**Mus musculus Protein O-mannosyl-transferase TMTC1 (Tmtc1)**

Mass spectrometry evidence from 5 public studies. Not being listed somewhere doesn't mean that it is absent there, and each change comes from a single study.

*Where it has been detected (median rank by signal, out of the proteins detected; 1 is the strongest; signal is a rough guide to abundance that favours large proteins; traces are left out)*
dorsal root ganglion | #4100 of 8800 (2 studies, 3300 to 4900)
kidney glomerulus | #4800 of 8800 (1 study)
thoracic aorta | #5200 of 7900 (1 study)

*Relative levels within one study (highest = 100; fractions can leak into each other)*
dorsal spinal cord 100, dorsal root ganglion 75

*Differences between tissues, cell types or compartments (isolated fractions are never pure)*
Mus musculus nuclear extract | kidney vs liver, ZT10 | quantified only in Liver ZT10 (n=3)
Mus musculus nuclear extract | lung vs liver, ZT10 | 13× lower (n=3)